ncapg2 (Condensin-2 complex subunit G2) in Danio rerio [E7FH61]

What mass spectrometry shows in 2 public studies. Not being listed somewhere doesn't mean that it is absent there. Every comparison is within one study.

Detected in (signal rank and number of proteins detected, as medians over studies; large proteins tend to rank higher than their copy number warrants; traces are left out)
• larval trunk — no. 4100 of 6800 (1 study)

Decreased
• day 14 (stationary phase) vs day 8 (exponential phase) [zebrafish PAC2 embryonic cell line cultured cells]: 11-fold (n=4)
• day 28 (late stationary phase) vs day 4 (early exponential phase) [zebrafish PAC2 embryonic cell line cultured cells]: 6.9-fold (n=3)
• day 18 (early stationary phase) vs day 7 (mid-exponential phase) [zebrafish PAC2 embryonic cell line cultured cells]: 3.9-fold (n=3)